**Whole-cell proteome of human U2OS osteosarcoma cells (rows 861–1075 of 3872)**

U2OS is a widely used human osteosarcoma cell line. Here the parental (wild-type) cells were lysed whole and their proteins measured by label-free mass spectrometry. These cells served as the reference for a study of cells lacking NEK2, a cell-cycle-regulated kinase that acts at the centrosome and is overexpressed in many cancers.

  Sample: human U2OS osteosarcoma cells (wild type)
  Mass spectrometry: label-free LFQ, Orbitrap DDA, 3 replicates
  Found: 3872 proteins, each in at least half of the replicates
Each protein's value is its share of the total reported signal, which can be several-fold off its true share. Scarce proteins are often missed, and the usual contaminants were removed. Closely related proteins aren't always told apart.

| rank | gene | description | amount (%) |
| --- | --- | --- | --- |
| 861 | DUT | Deoxyuridine 5'-triphosphate nucleotidohydrolase, mitochondrial | 0.017 |
| 862 | TP53I3 | Quinone oxidoreductase PIG3 | 0.017 |
| 863 | MARS1 | Methionine--tRNA ligase, cytoplasmic | 0.017 |
| 864 | PDCD6 | Programmed cell death protein 6 | 0.017 |
| 865 | ITGA3 | Integrin alpha-3 | 0.017 |
| 866 | CLASP1 | CLIP-associating protein 1 | 0.017 |
| 867 | KPNA3 | Importin subunit alpha-4 | 0.017 |
| 868 | RAB14 | Ras-related protein Rab-14 | 0.017 |
| 869 | CHD4 | Chromodomain-helicase-DNA-binding protein 4 | 0.017 |
| 870 | HNRNPAB | Heterogeneous nuclear ribonucleoprotein A/B | 0.017 |
| 871 | SMS | Spermine synthase | 0.017 |
| 872 | THY1 | Thy-1 membrane glycoprotein | 0.017 |
| 873 | DNAJB11 | DnaJ homolog subfamily B member 11 | 0.017 |
| 874 | ALDH3A2 | Aldehyde dehydrogenase family 3 member A2 | 0.017 |
| 875 | TMA7 | Translation machinery-associated protein 7 | 0.017 |
| 876 | GCN1 | Stalled ribosome sensor GCN1 | 0.017 |
| 877 | RBM12 | RNA-binding protein 12 | 0.017 |
| 878 | TACO1 | Translational activator of cytochrome c oxidase 1 | 0.017 |
| 879 | ZNF207 | BUB3-interacting and GLEBS motif-containing protein ZNF207 | 0.017 |
| 880 | COMT | Catechol O-methyltransferase | 0.017 |
| 881 | THRAP3 | Thyroid hormone receptor-associated protein 3 | 0.017 |
| 882 | PAIP1 | Polyadenylate-binding protein-interacting protein 1 | 0.017 |
| 883 | PGAM5 | Serine/threonine-protein phosphatase PGAM5, mitochondrial | 0.017 |
| 884 | CWF19L1 | CWF19-like protein 1 | 0.017 |
| 885 | PFDN4 | Prefoldin subunit 4 | 0.017 |
| 886 | PDCL3 | Phosducin-like protein 3 | 0.017 |
| 887 | PFKP | ATP-dependent 6-phosphofructokinase, platelet type | 0.017 |
| 888 | CALB2 | Calretinin | 0.017 |
| 889 | AHCYL1/AHCYL2 | S-adenosylhomocysteine hydrolase-like protein 1 | 0.017 |
| 890 | SPCS2 | Signal peptidase complex subunit 2 | 0.017 |
| 891 | SAE1 | SUMO-activating enzyme subunit 1 | 0.017 |
| 892 | RAB18 | Ras-related protein Rab-18 | 0.017 |
| 893 | BLMH | Bleomycin hydrolase | 0.017 |
| 894 | LBR | Delta(14)-sterol reductase LBR | 0.017 |
| 895 | PFKL | ATP-dependent 6-phosphofructokinase, liver type | 0.017 |
| 896 | RPL22L1 | Ribosomal protein eL22-like | 0.017 |
| 897 | SMC2 | Structural maintenance of chromosomes protein 2 | 0.017 |
| 898 | RPA1 | Replication protein A 70 kDa DNA-binding subunit | 0.017 |
| 899 | USP10 | Ubiquitin carboxyl-terminal hydrolase 10 | 0.016 |
| 900 | CYB5B | Cytochrome b5 type B | 0.016 |
| 901 | SRPRB | Signal recognition particle receptor subunit beta | 0.016 |
| 902 | MAGEB2 | Melanoma-associated antigen B2 | 0.016 |
| 903 | UQCRFS1/UQCRFS1P1 | Cytochrome b-c1 complex subunit Rieske, mitochondrial | 0.016 |
| 904 | ISOC1 | Isochorismatase domain-containing protein 1 | 0.016 |
| 905 | UAP1 | UDP-N-acetylhexosamine pyrophosphorylase | 0.016 |
| 906 | PSMB7 | Proteasome subunit beta type-7 | 0.016 |
| 907 | TATDN1 | Deoxyribonuclease TATDN1 | 0.016 |
| 908 | CORO1B | Coronin-1B | 0.016 |
| 909 | CARMIL1 | F-actin-uncapping protein LRRC16A | 0.016 |
| 910 | UBE2I | SUMO-conjugating enzyme UBC9 | 0.016 |
| 911 | HMGCS1 | Hydroxymethylglutaryl-CoA synthase, cytoplasmic | 0.016 |
| 912 | COX17 | Cytochrome c oxidase copper chaperone | 0.016 |
| 913 | SPTBN1 | Spectrin beta chain, non-erythrocytic 1 | 0.016 |
| 914 | EIF2B3 | Translation initiation factor eIF2B subunit gamma | 0.016 |
| 915 | TMED10 | Transmembrane emp24 domain-containing protein 10 | 0.016 |
| 916 | HLA-B | HLA class I histocompatibility antigen, B alpha chain | 0.016 |
| 917 | ATP5MF | ATP synthase F(0) complex subunit f, mitochondrial | 0.016 |
| 918 | AP2S1 | AP-2 complex subunit sigma | 0.016 |
| 919 | LMNB2 | Lamin-B2 | 0.016 |
| 920 | FARSB | Phenylalanine--tRNA ligase beta subunit | 0.016 |
| 921 | TOMM34 | Mitochondrial import receptor subunit TOM34 | 0.016 |
| 922 | TIMM44 | Mitochondrial import inner membrane translocase subunit TIM44 | 0.016 |
| 923 | PGM2 | Phosphopentomutase | 0.016 |
| 924 | GNG12 | Guanine nucleotide-binding protein G(I)/G(S)/G(O) subunit gamma-12 | 0.016 |
| 925 | CNBP | CCHC-type zinc finger nucleic acid binding protein | 0.016 |
| 926 | TCOF1 | Treacle protein | 0.016 |
| 927 | EIF3G | Eukaryotic translation initiation factor 3 subunit G | 0.016 |
| 928 | ARCN1 | Coatomer subunit delta | 0.016 |
| 929 | ENO2 | Gamma-enolase | 0.016 |
| 930 | BZW2 | eIF5-mimic protein 1 | 0.016 |
| 931 | COX5B | Cytochrome c oxidase subunit 5B, mitochondrial | 0.016 |
| 932 | DPYSL3 | Dihydropyrimidinase-related protein 3 | 0.016 |
| 933 | HSD17B4 | Peroxisomal multifunctional enzyme type 2 | 0.016 |
| 934 | PSMB5 | Proteasome subunit beta type-5 | 0.016 |
| 935 | SMARCA5 | SWI/SNF-related matrix-associated actin-dependent regulator of chromatin subfamily A member 5 | 0.016 |
| 936 | MSH6 | DNA mismatch repair protein Msh6 | 0.016 |
| 937 | ADRM1 | Proteasomal ubiquitin receptor ADRM1 | 0.016 |
| 938 | P4HA2 | Prolyl 4-hydroxylase subunit alpha-2 | 0.016 |
| 939 | STAT1 | Signal transducer and activator of transcription 1-alpha/beta | 0.016 |
| 940 | GNA11 | Guanine nucleotide-binding protein subunit alpha-11 | 0.016 |
| 941 | PPIL1 | Peptidyl-prolyl cis-trans isomerase-like 1 | 0.016 |
| 942 | PCNP | PEST proteolytic signal-containing nuclear protein | 0.016 |
| 943 | CYCS | Cytochrome c | 0.016 |
| 944 | ABCF1 | ATP-binding cassette sub-family F member 1 | 0.016 |
| 945 | SF3A3 | Splicing factor 3A subunit 3 | 0.015 |
| 946 | ATP5MG | ATP synthase F(0) complex subunit g, mitochondrial | 0.015 |
| 947 | GCSH | Glycine cleavage system H protein, mitochondrial | 0.015 |
| 948 | NAMPT | Nicotinamide phosphoribosyltransferase | 0.015 |
| 949 | NQO1 | NAD(P)H dehydrogenase [quinone] 1 | 0.015 |
| 950 | DDX50 | ATP-dependent RNA helicase DDX50 | 0.015 |
| 951 | GNB1 | Guanine nucleotide-binding protein G(I)/G(S)/G(T) subunit beta-1 | 0.015 |
| 952 | IMMT | MICOS complex subunit MIC60 | 0.015 |
| 953 | SRSF1 | Serine/arginine-rich splicing factor 1 | 0.015 |
| 954 | USP7 | Ubiquitin carboxyl-terminal hydrolase 7 | 0.015 |
| 955 | NUDCD2 | NudC domain-containing protein 2 | 0.015 |
| 956 | UBA2 | SUMO-activating enzyme subunit 2 | 0.015 |
| 957 | BLVRA | Biliverdin reductase A | 0.015 |
| 958 | HEATR1 | HEAT repeat-containing protein 1 | 0.015 |
| 959 | MYLK | Myosin light chain kinase, smooth muscle | 0.015 |
| 960 | SBDS | Ribosome maturation protein SBDS | 0.015 |
| 961 | SFXN1 | Sideroflexin-1 | 0.015 |
| 962 | ALDH1B1 | Aldehyde dehydrogenase X, mitochondrial | 0.015 |
| 963 | PRPS1 | Ribose-phosphate pyrophosphokinase 1 | 0.015 |
| 964 | CSPG4 | Chondroitin sulfate proteoglycan 4 | 0.015 |
| 965 | ATOX1 | Copper transport protein ATOX1 | 0.015 |
| 966 | RBM14 | RNA-binding protein 14 | 0.015 |
| 967 | PDXK | Pyridoxal kinase | 0.015 |
| 968 | SRM | Spermidine synthase | 0.015 |
| 969 | HNRNPUL2 | Heterogeneous nuclear ribonucleoprotein U-like protein 2 | 0.015 |
| 970 | PLCG2 | 1-phosphatidylinositol 4,5-bisphosphate phosphodiesterase gamma-2 | 0.015 |
| 971 | MRPL38 | Large ribosomal subunit protein mL38 | 0.015 |
| 972 | MSH2 | DNA mismatch repair protein Msh2 | 0.015 |
| 973 | PLAA | Phospholipase A-2-activating protein | 0.015 |
| 974 | CARS1 | Cysteine--tRNA ligase, cytoplasmic | 0.015 |
| 975 | TMED7 | Transmembrane emp24 domain-containing protein 7 | 0.015 |
| 976 | TOP1 | DNA topoisomerase 1 | 0.015 |
| 977 | DNAJA2 | DnaJ homolog subfamily A member 2 | 0.015 |
| 978 | PALLD | Palladin | 0.015 |
| 979 | MYG1 | MYG1 exonuclease | 0.015 |
| 980 | CHCHD2/CHCHD2P9 | Coiled-coil-helix-coiled-coil-helix domain-containing protein 2 | 0.015 |
| 981 | ACSL4 | Long-chain-fatty-acid--CoA ligase 4 | 0.015 |
| 982 | RPL7L1 | Ribosomal protein uL30-like | 0.015 |
| 983 | LAMP2 | Lysosome-associated membrane glycoprotein 2 | 0.015 |
| 984 | NUDT21 | Cleavage and polyadenylation specificity factor subunit 5 | 0.015 |
| 985 | SMARCC1 | SWI/SNF complex subunit SMARCC1 | 0.015 |
| 986 | SLC25A10 | Mitochondrial dicarboxylate carrier | 0.015 |
| 987 | LANCL2 | LanC-like protein 2 | 0.015 |
| 988 | SSR1 | Translocon-associated protein subunit alpha | 0.015 |
| 989 | ACTR1B | Beta-centractin | 0.015 |
| 990 | GSS | Glutathione synthetase | 0.015 |
| 991 | ME2 | NAD-dependent malic enzyme, mitochondrial | 0.015 |
| 992 | DDX19A | ATP-dependent RNA helicase DDX19A | 0.015 |
| 993 | DNAJB1 | DnaJ homolog subfamily B member 1 | 0.015 |
| 994 | RPA3 | Replication protein A 14 kDa subunit | 0.015 |
| 995 | FKBP1A | Peptidyl-prolyl cis-trans isomerase FKBP1A | 0.015 |
| 996 | MTREX | Exosome RNA helicase MTR4 | 0.015 |
| 997 | FDXR | NADPH:adrenodoxin oxidoreductase, mitochondrial | 0.015 |
| 998 | ARF4 | ADP-ribosylation factor 4 | 0.015 |
| 999 | SAC3D1 | SAC3 domain-containing protein 1 | 0.015 |
| 1000 | PGRMC2 | Membrane-associated progesterone receptor component 2 | 0.015 |
| 1001 | KIF23 | Kinesin-like protein KIF23 | 0.015 |
| 1002 | NUCKS1 | Nuclear ubiquitous casein and cyclin-dependent kinase substrate 1 | 0.015 |
| 1003 | SMAP | Small acidic protein | 0.015 |
| 1004 | GNPDA2 | Glucosamine-6-phosphate deaminase 2 | 0.015 |
| 1005 | PRPF40A | Pre-mRNA-processing factor 40 homolog A | 0.014 |
| 1006 | TXLNA | Alpha-taxilin | 0.014 |
| 1007 | IDH1 | Isocitrate dehydrogenase [NADP] cytoplasmic | 0.014 |
| 1008 | KIF5B | Kinesin-1 heavy chain | 0.014 |
| 1009 | TCERG1 | Transcription elongation regulator 1 | 0.014 |
| 1010 | NUP93 | Nuclear pore complex protein Nup93 | 0.014 |
| 1011 | CRYBG1 | Beta/gamma crystallin domain-containing protein 1 | 0.014 |
| 1012 | HNRNPF | Heterogeneous nuclear ribonucleoprotein F | 0.014 |
| 1013 | MAT2B | Methionine adenosyltransferase 2 subunit beta | 0.014 |
| 1014 | STAT3 | Signal transducer and activator of transcription 3 | 0.014 |
| 1015 | SLC1A5 | Neutral amino acid transporter B(0) | 0.014 |
| 1016 | COPG1 | Coatomer subunit gamma-1 | 0.014 |
| 1017 | CBX1 | Chromobox protein homolog 1 | 0.014 |
| 1018 | SNRPF | Small nuclear ribonucleoprotein F | 0.014 |
| 1019 | CARHSP1 | Calcium-regulated heat-stable protein 1 | 0.014 |
| 1020 | FTSJ3 | pre-rRNA 2'-O-ribose RNA methyltransferase FTSJ3 | 0.014 |
| 1021 | PYGL | Glycogen phosphorylase, liver form | 0.014 |
| 1022 | PTRH2 | Peptidyl-tRNA hydrolase 2, mitochondrial | 0.014 |
| 1023 | RFC5 | Replication factor C subunit 5 | 0.014 |
| 1024 | BAG6 | Large proline-rich protein BAG6 | 0.014 |
| 1025 | SHCBP1 | SHC SH2 domain-binding protein 1 | 0.014 |
| 1026 | RPS6KA1 | Ribosomal protein S6 kinase alpha-1 | 0.014 |
| 1027 | ADK | Adenosine kinase | 0.014 |
| 1028 | EIF2A | Eukaryotic translation initiation factor 2A | 0.014 |
| 1029 | IDE | Insulin-degrading enzyme | 0.014 |
| 1030 | ATP6V1A | V-type proton ATPase catalytic subunit A | 0.014 |
| 1031 | SCARB2 | Lysosome membrane protein 2 | 0.014 |
| 1032 | YTHDF3 | YTH domain-containing family protein 3 | 0.014 |
| 1033 | ZC3H11A | Zinc finger CCCH domain-containing protein 11A | 0.014 |
| 1034 | VPS28 | Vacuolar protein sorting-associated protein 28 homolog | 0.014 |
| 1035 | EZHIP | EZH inhibitory protein | 0.014 |
| 1036 | PPP2R2A | Serine/threonine-protein phosphatase 2A 55 kDa regulatory subunit B alpha isoform | 0.014 |
| 1037 | DYNC1LI1 | Cytoplasmic dynein 1 light intermediate chain 1 | 0.014 |
| 1038 | LAP3 | Cytosol aminopeptidase | 0.014 |
| 1039 | CISD1 | CDGSH iron-sulfur domain-containing protein 1 | 0.014 |
| 1040 | CUL4A | Cullin-4A | 0.014 |
| 1041 | VAPB | Vesicle-associated membrane protein-associated protein B/C | 0.014 |
| 1042 | ATL3 | Atlastin-3 | 0.014 |
| 1043 | MESD | LRP chaperone MESD | 0.014 |
| 1044 | RIMOC1 | RAB7A-interacting MON1-CCZ1 complex subunit 1 | 0.014 |
| 1045 | PDCD11 | Protein RRP5 homolog | 0.014 |
| 1046 | DYNLRB1/DYNLRB2 | Dynein light chain roadblock-type 1 | 0.014 |
| 1047 | VTA1 | Vacuolar protein sorting-associated protein VTA1 homolog | 0.014 |
| 1048 | NANS | N-acetylneuraminate-9-phosphate synthase | 0.014 |
| 1049 | TOMM40 | Mitochondrial import receptor subunit TOM40 homolog | 0.014 |
| 1050 | SEC31A | Protein transport protein Sec31A | 0.014 |
| 1051 | SARNP | SAP domain-containing ribonucleoprotein | 0.014 |
| 1052 | PPP6R3 | Serine/threonine-protein phosphatase 6 regulatory subunit 3 | 0.014 |
| 1053 | TMEM43 | Transmembrane protein 43 | 0.014 |
| 1054 | SF3B2 | Splicing factor 3B subunit 2 | 0.014 |
| 1055 | DLST | Dihydrolipoyllysine-residue succinyltransferase component of 2-oxoglutarate dehydrogenase complex, mitochondrial | 0.014 |
| 1056 | PSMD7 | 26S proteasome non-ATPase regulatory subunit 7 | 0.014 |
| 1057 | DDX39A | ATP-dependent RNA helicase DDX39A | 0.014 |
| 1058 | SRP68 | Signal recognition particle subunit SRP68 | 0.014 |
| 1059 | SNRNP70 | U1 small nuclear ribonucleoprotein 70 kDa | 0.014 |
| 1060 | TPR | Nucleoprotein TPR | 0.014 |
| 1061 | SPCS3 | Signal peptidase complex subunit 3 | 0.014 |
| 1062 | NLN | Neurolysin, mitochondrial | 0.014 |
| 1063 | CYB5A | Cytochrome b5 | 0.014 |
| 1064 | IGF2BP2 | Insulin-like growth factor 2 mRNA-binding protein 2 | 0.014 |
| 1065 | MAD2L1 | Mitotic spindle assembly checkpoint protein MAD2A | 0.014 |
| 1066 | XPO5 | Exportin-5 | 0.013 |
| 1067 | EXOSC9 | Exosome complex component RRP45 | 0.013 |
| 1068 | OCIAD2 | OCIA domain-containing protein 2 | 0.013 |
| 1069 | EBNA1BP2 | Probable rRNA-processing protein EBP2 | 0.013 |
| 1070 | AP1G1 | AP-1 complex subunit gamma-1 | 0.013 |
| 1071 | DLD | Dihydrolipoyl dehydrogenase, mitochondrial | 0.013 |
| 1072 | RBM8A | RNA-binding protein 8A | 0.013 |
| 1073 | SRRM1 | Serine/arginine repetitive matrix protein 1 | 0.013 |
| 1074 | ECH1 | Delta(3,5)-Delta(2,4)-dienoyl-CoA isomerase, mitochondrial | 0.013 |
| 1075 | ABCF3 | ATP-binding cassette sub-family F member 3 | 0.013 |